Title: Homo sapiens LEKR1, Protein LEKR1

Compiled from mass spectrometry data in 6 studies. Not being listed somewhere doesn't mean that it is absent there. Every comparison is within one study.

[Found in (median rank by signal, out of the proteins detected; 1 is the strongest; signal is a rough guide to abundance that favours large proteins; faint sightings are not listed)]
• tumor interstitial fluid | rank 580 of 2200 (1 study)
• SCC61 cells | rank 1400 of 3300 (1 study)
• JSQ-3 cells | rank 1500 of 3300 (1 study)
• K562 cells | rank 4000 of 6200 (1 study)
• LPS141 cells | rank 4600 of 6600 (1 study)
• LS1034 cells | rank 5400 of 7900 (1 study)

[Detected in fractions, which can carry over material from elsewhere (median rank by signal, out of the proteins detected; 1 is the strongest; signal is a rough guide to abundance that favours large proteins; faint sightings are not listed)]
• LS1034 cells, culture medium | rank 1200 of 5700 (1 study)

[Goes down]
• IFN-γ (48 h) vs no IFN-γ, both with negative control siRNA, in human NCI-H1944 lung adenocarcinoma cells: 1.6x (n=3)

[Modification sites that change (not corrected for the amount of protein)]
• K43 acetylation (Q6ZMV7): HDAC3 knockout with catalytically inactive HDAC3 vs wild type, in human HAP1 cells: 2.1x higher (n=3)